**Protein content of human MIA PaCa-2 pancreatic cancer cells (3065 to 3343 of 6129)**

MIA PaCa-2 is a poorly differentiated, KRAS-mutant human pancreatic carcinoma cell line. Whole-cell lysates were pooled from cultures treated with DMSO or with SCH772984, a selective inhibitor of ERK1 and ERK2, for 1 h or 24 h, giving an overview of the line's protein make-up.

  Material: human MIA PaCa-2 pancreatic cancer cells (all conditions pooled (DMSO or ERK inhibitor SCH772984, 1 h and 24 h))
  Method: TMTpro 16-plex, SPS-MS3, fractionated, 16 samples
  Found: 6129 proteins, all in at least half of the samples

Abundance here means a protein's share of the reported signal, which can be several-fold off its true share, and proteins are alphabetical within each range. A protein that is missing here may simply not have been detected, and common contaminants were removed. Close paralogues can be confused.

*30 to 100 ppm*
Gene name,Protein
ABCB10,"ATP-binding cassette sub-family B member 10, mitochondrial"
ABI1,Abl interactor 1
ACBD6,Acyl-CoA-binding domain-containing protein 6
ACTR10,Actin-related protein 10
ADD2,Beta-adducin
ALKBH5,RNA demethylase ALKBH5
ARID4B,AT-rich interactive domain-containing protein 4B
ARIH2,E3 ubiquitin-protein ligase ARIH2
ATE1,Arginyl-tRNA--protein transferase 1
ATL2,Atlastin-2
ATP5MK,"ATP synthase F(0) complex subunit k, mitochondrial"
ATP6AP2,Renin receptor
ATPAF2,ATP synthase mitochondrial F1 complex assembly factor 2
ATXN1L,Ataxin-1-like
AUP1,Lipid droplet-regulating VLDL assembly factor AUP1
BAK1,Bcl-2 homologous antagonist/killer
BAZ2A,Bromodomain adjacent to zinc finger domain protein 2A
BECN1,Beclin-1
BOD1,Biorientation of chromosomes in cell division protein 1
BRAP,BRCA1-associated protein
BRD7,Bromodomain-containing protein 7
BROX,BRO1 domain-containing protein BROX
C19orf53,Leydig cell tumor 10 kDa protein homolog
CAPN7,Calpain-7
CCDC134,Coiled-coil domain-containing protein 134
CCDC43,Coiled-coil domain-containing protein 43
CCDC51,Mitochondrial potassium channel
CCDC71L,Coiled-coil domain-containing protein 71L
CD151,CD151 antigen
CDC16,Cell division cycle protein 16 homolog
CDC34,Ubiquitin-conjugating enzyme E2 R1
CDC42EP3,Cdc42 effector protein 3
CDK16,Cyclin-dependent kinase 16
CDK2,Cyclin-dependent kinase 2
CDK5,Cyclin-dependent kinase 5
CETN2,Centrin-2
CFAP20,Cilia- and flagella-associated protein 20
CFAP36,Cilia- and flagella-associated protein 36
CHCHD10,"Coiled-coil-helix-coiled-coil-helix domain-containing protein 10, mitochondrial"
COA6,Cytochrome c oxidase assembly factor 6 homolog
COPS7A,COP9 signalosome complex subunit 7a
COQ5,"2-methoxy-6-polyprenyl-1,4-benzoquinol methylase, mitochondrial"
COX15,Heme A synthase COX15
COX19,Cytochrome c oxidase assembly protein COX19
COX20,"Cytochrome c oxidase assembly protein COX20, mitochondrial"
CPSF4,Cleavage and polyadenylation specificity factor subunit 4
CREB1,Cyclic AMP-responsive element-binding protein 1
CRYZL1,Quinone oxidoreductase-like protein 1
CUL7,Cullin-7
CWC25,Pre-mRNA-splicing factor CWC25 homolog
DBR1,Lariat debranching enzyme
DCTN5,Dynactin subunit 5
DDA1,DET1- and DDB1-associated protein 1
DDRGK1,DDRGK domain-containing protein 1
DDX55,ATP-dependent RNA helicase DDX55
DEF6,Differentially expressed in FDCP 6 homolog
DENND10/DENND10P1,DENN domain-containing protein 10
DENND5B,DENN domain-containing protein 5B
DHCR24,Delta(24)-sterol reductase
DHRS4,Dehydrogenase/reductase SDR family member 4
DHX33,ATP-dependent RNA helicase DHX33
DMAP1,DNA methyltransferase 1-associated protein 1
DNAJA3,"DnaJ homolog subfamily A member 3, mitochondrial"
DNPH1,5-hydroxymethyl-dUMP N-hydrolase
DPCD,Protein DPCD
DPH1,2-(3-amino-3-carboxypropyl)histidine synthase subunit 1
DPM1,Dolichol-phosphate mannosyltransferase subunit 1
DUS2,tRNA-dihydrouridine(20) synthase [NAD(P)+]-like
ESS2,Splicing factor ESS-2 homolog
ETFDH,"Electron transfer flavoprotein-ubiquinone oxidoreductase, mitochondrial"
FAM120C,Constitutive coactivator of PPAR-gamma-like protein 2
FAM169A,Soluble lamin-associated protein of 75 kDa
FAM83D,Protein FAM83D
FAM83H,Protein FAM83H
FBXL18,F-box/LRR-repeat protein 18
FBXO11,F-box only protein 11
FBXO7,F-box only protein 7
FHIP2B,FHF complex subunit HOOK-interacting protein 2B
FHL1,Four and a half LIM domains protein 1
FHOD1,FH1/FH2 domain-containing protein 1
FKBP2,Peptidyl-prolyl cis-trans isomerase FKBP2
FLVCR1,Choline/ethanolamine transporter FLVCR1
FTSJ1,tRNA (cytidine(32)/guanosine(34)-2'-O)-methyltransferase
GCDH,"Glutaryl-CoA dehydrogenase, mitochondrial"
GEMIN2,Gem-associated protein 2
GINS2,DNA replication complex GINS protein PSF2
GIT1,ARF GTPase-activating protein GIT1
GLTP,Glycolipid transfer protein
GMPPB,Mannose-1-phosphate guanylyltransferase catalytic subunit beta
GNA13,Guanine nucleotide-binding protein subunit alpha-13
GNAI3,Guanine nucleotide-binding protein G(i) subunit alpha-3
GON7,EKC/KEOPS complex subunit GON7
GPAT4,Glycerol-3-phosphate acyltransferase 4
GPC1,Glypican-1
GTF2B,Transcription initiation factor IIB
GUF1,"Translation factor GUF1, mitochondrial"
HAUS2,HAUS augmin-like complex subunit 2
HIF1AN,Hypoxia-inducible factor 1-alpha inhibitor
HLCS,Biotin--protein ligase
HRAS,GTPase HRas
HSF1,Heat shock factor protein 1
HSPA13,Heat shock 70 kDa protein 13
HUS1,Checkpoint protein HUS1
IFT27,Intraflagellar transport protein 27 homolog
IFT81,Intraflagellar transport protein 81 homolog
IKBKB,Inhibitor of nuclear factor kappa-B kinase subunit beta
INTS11,Integrator complex subunit 11
INTS9,Integrator complex subunit 9
IRF2BP1,Interferon regulatory factor 2-binding protein 1
ITPR2,"Inositol 1,4,5-trisphosphate-gated calcium channel ITPR2"
JAGN1,Protein jagunal homolog 1
KAT8,Histone acetyltransferase KAT8
KDM2A,Lysine-specific demethylase 2A
KEAP1,Kelch-like ECH-associated protein 1
KIF15,Kinesin-like protein KIF15
LAMTOR2,Ragulator complex protein LAMTOR2
LCLAT1,Lysocardiolipin acyltransferase 1
LRRC8E,Volume-regulated anion channel subunit LRRC8E
LRRFIP2,Leucine-rich repeat flightless-interacting protein 2
MAGED1,Melanoma-associated antigen D1
MAP2,Microtubule-associated protein 2
MAP3K20,Mitogen-activated protein kinase kinase kinase 20
MAPKAPK2,MAP kinase-activated protein kinase 2
MECR,"Enoyl-[acyl-carrier-protein] reductase, mitochondrial"
MED14,Mediator of RNA polymerase II transcription subunit 14
MEMO1,Protein MEMO1
MIB1,E3 ubiquitin-protein ligase MIB1
MICU1,"Calcium uptake protein 1, mitochondrial"
MICU2,"Calcium uptake protein 2, mitochondrial"
MIER1,Mesoderm induction early response protein 1
MINK1,Misshapen-like kinase 1
MLYCD,"Malonyl-CoA decarboxylase, mitochondrial"
MORF4L2,Mortality factor 4-like protein 2
MRPL2,Large ribosomal subunit protein uL2m
MRPL24,Large ribosomal subunit protein uL24m
MRPL53,Large ribosomal subunit protein mL53
MRPS5,Small ribosomal subunit protein uS5m
MRPS6,Small ribosomal subunit protein bS6m
MT-ND5,NADH-ubiquinone oxidoreductase chain 5
MTIF2,"Translation initiation factor IF-2, mitochondrial"
MTM1,Myotubularin
MTMR1,Phosphatidylinositol-3-phosphate phosphatase MTMR1
MTMR9,Myotubularin-related protein 9
MYCBP,c-Myc-binding protein
NCAPD3,Condensin-2 complex subunit D3
NDUFAF7,"Protein arginine methyltransferase NDUFAF7, mitochondrial"
NDUFS8,"NADH dehydrogenase [ubiquinone] iron-sulfur protein 8, mitochondrial"
NECTIN2,Nectin-2
NEDD1,Protein NEDD1
NEPRO,Nucleolus and neural progenitor protein
NFS1,Cysteine desulfurase
NMNAT1,Nicotinamide/nicotinic acid mononucleotide adenylyltransferase 1
NOP9,Nucleolar protein 9
NOS1AP,Carboxyl-terminal PDZ ligand of neuronal nitric oxide synthase protein
NR2F1,COUP transcription factor 1
NSMCE1,Non-structural maintenance of chromosomes element 1 homolog
NUBP2,Cytosolic Fe-S cluster assembly factor NUBP2
NUDCD2,NudC domain-containing protein 2
NUDT12,NAD-capped RNA hydrolase NUDT12
NUDT15,Nucleotide triphosphate diphosphatase NUDT15
NUP42,Nucleoporin NUP42
OCIAD2,OCIA domain-containing protein 2
OPLAH,5-oxoprolinase
OSBPL1A,Oxysterol-binding protein-related protein 1
OTUD7B,OTU domain-containing protein 7B
PACS1,Phosphofurin acidic cluster sorting protein 1
PAFAH1B2,Platelet-activating factor acetylhydrolase IB subunit alpha2
PAK1,Serine/threonine-protein kinase PAK 1
PARG,Poly(ADP-ribose) glycohydrolase
PATJ,InaD-like protein
PATL1,Protein PAT1 homolog 1
PCCA,"Propionyl-CoA carboxylase alpha chain, mitochondrial"
PDCD4,Programmed cell death protein 4
PDLIM4,PDZ and LIM domain protein 4
PDPR,"Pyruvate dehydrogenase phosphatase regulatory subunit, mitochondrial"
PDRG1,p53 and DNA damage-regulated protein 1
PELO,Protein pelota homolog
PHKA2,"Phosphorylase b kinase regulatory subunit alpha, liver isoform"
PHYH,"Phytanoyl-CoA dioxygenase, peroxisomal"
PI4K2A,Phosphatidylinositol 4-kinase type 2-alpha
PIGT,GPI-anchor transamidase component PIGT
PLBD1,Phospholipase B-like 1
PLBD2,Putative phospholipase B-like 2
PM20D2,Xaa-Arg dipeptidase
PNKP,Bifunctional polynucleotide phosphatase/kinase
POFUT2,GDP-fucose protein O-fucosyltransferase 2
POLR1C,DNA-directed RNA polymerases I and III subunit RPAC1
POLR2J/POLR2J3/POLR2J2,DNA-directed RNA polymerase II subunit RPB11-a
POLR2L,"DNA-directed RNA polymerases I, II, and III subunit RPABC5"
POTEE/POTEF,POTE ankyrin domain family member E
PPM1A,Protein phosphatase 1A
PPP2R1B,Serine/threonine-protein phosphatase 2A 65 kDa regulatory subunit A beta isoform
PREB,Guanine nucleotide-exchange factor SEC12
PRKCI,Protein kinase C iota type
PRKRA,Interferon-inducible double-stranded RNA-dependent protein kinase activator A
PRORP,Mitochondrial ribonuclease P catalytic subunit
PSMF1,Proteasome inhibitor PI31 subunit
PTBP3,Polypyrimidine tract-binding protein 3
PTGR2,Prostaglandin reductase 2
PYM1,Partner of Y14 and mago
QSOX2,Sulfhydryl oxidase 2
QTRT2,Queuine tRNA-ribosyltransferase accessory subunit 2
RAB22A,Ras-related protein Rab-22A
RAB23,Ras-related protein Rab-23
RAB8A,Ras-related protein Rab-8A
RABEP2,Rab GTPase-binding effector protein 2
RABEPK,Rab9 effector protein with kelch motifs
RABGEF1,Rab5 GDP/GTP exchange factor
RACGAP1,Rac GTPase-activating protein 1
RANBP6,Ran-binding protein 6
RASA2,Ras GTPase-activating protein 2
RASAL2,Ras GTPase-activating protein nGAP
RBM12B,RNA-binding protein 12B
RBMS2,"RNA-binding motif, single-stranded-interacting protein 2"
RFX1,MHC class II regulatory factor RFX1
RIOK1,Serine/threonine-protein kinase RIO1
RIOK2,Serine/threonine-protein kinase RIO2
RMDN3,Regulator of microtubule dynamics protein 3
RNASEH2C,Ribonuclease H2 subunit C
RNF113A,E3 ubiquitin-protein ligase RNF113A
RNF25,E3 ubiquitin-protein ligase RNF25
RPUSD2,Pseudouridylate synthase RPUSD2
RRP36,Ribosomal RNA processing protein 36 homolog
SAAL1,Protein SAAL1
SCAF1,"Splicing factor, arginine/serine-rich 19"
SCML2,Sex comb on midleg-like protein 2
SDHAF2,"Succinate dehydrogenase assembly factor 2, mitochondrial"
SEPTIN8,Septin-8
SERPINA3,Alpha-1-antichymotrypsin
SKA3,Spindle and kinetochore-associated protein 3
SKIC8,Superkiller complex protein 8
SLC25A19,Mitochondrial thiamine pyrophosphate carrier
SLC27A4,Long-chain fatty acid transport protein 4
SLU7,Pre-mRNA-splicing factor SLU7
SLX9,Ribosome biogenesis protein SLX9 homolog
SMG9,Nonsense-mediated mRNA decay factor SMG9
SMYD5,Protein-lysine N-trimethyltransferase SMYD5
SOX9,Transcription factor SOX-9
SPNS1,Protein spinster homolog 1
SPOUT1,28S rRNA (uridine-N(3))-methyltransferase
SPRY4,Protein sprouty homolog 4
SPRYD4,SPRY domain-containing protein 4
SRR,Serine racemase
STRN4,Striatin-4
STXBP5,Syntaxin-binding protein 5
SUZ12,Polycomb protein SUZ12
SYNRG,Synergin gamma
TAF2,Transcription initiation factor TFIID subunit 2
TAF7,Transcription initiation factor TFIID subunit 7
TAF9,Transcription initiation factor TFIID subunit 9
TASOR,Protein TASOR
TBC1D23,TBC1 domain family member 23
THNSL1,Threonine synthase-like 1
TIMM8B,Mitochondrial import inner membrane translocase subunit Tim8 B
TMA7/TMA7B,Translation machinery-associated protein 7
TMEM165,Putative divalent cation/proton antiporter TMEM165
TOE1,Target of EGR1 protein 1
TOR1B,Torsin-1B
TOR3A,Torsin-3A
TP53RK,EKC/KEOPS complex subunit TP53RK
TRAPPC3,Trafficking protein particle complex subunit 3
TSC22D1,TSC22 domain family protein 1
TSEN34,tRNA-splicing endonuclease subunit Sen34
TTC38,Tetratricopeptide repeat protein 38
TUBB4A,Tubulin beta-4A chain
UNG,Uracil-DNA glycosylase
UTP3,Something about silencing protein 10
VAMP3,Vesicle-associated membrane protein 3
VEZF1,Vascular endothelial zinc finger 1
VPS33A,Vacuolar protein sorting-associated protein 33A
VPS33B,Vacuolar protein sorting-associated protein 33B
VPS45,Vacuolar protein sorting-associated protein 45
XRN1,5'-3' exoribonuclease 1
ZBTB24,Zinc finger and BTB domain-containing protein 24
ZFTRAF1,Zinc finger TRAF-type-containing protein 1
ZGPAT,Zinc finger CCCH-type with G patch domain-containing protein
ZNF281,Zinc finger protein 281
ZNF687,Zinc finger protein 687
ZWILCH,Protein zwilch homolog